**Pseudomonas putida Poly(A) polymerase I (pcnB)**

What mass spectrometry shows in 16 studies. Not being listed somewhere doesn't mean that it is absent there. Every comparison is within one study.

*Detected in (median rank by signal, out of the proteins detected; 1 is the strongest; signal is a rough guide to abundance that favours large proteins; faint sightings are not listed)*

cultured cells [rank 880 of 2000 (15 studies, middle half 780 to 960)]

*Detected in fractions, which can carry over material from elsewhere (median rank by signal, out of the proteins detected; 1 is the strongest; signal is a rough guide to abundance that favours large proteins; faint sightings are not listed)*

cultured cells, membranes [rank 680 of 2400 (1 study)]

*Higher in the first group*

p-coumarate added to D-alanine and L-malate vs D-alanine and L-malate alone — engineered Pseudomonas putida KT2440 strain grown in M9 minimal medium — 1.9-fold (n=3)
24 h vs 8 h in deepwell plates — Pseudomonas putida KT2440 engineered strain 2595 — 1.5-fold (n=3)
48 h vs 8 h in deepwell plates — Pseudomonas putida KT2440 engineered strain 2595 — 2-fold (n=3)
48 h vs 8 h in tubes — Pseudomonas putida KT2440 engineered strain 2595 — 1.6-fold (n=3)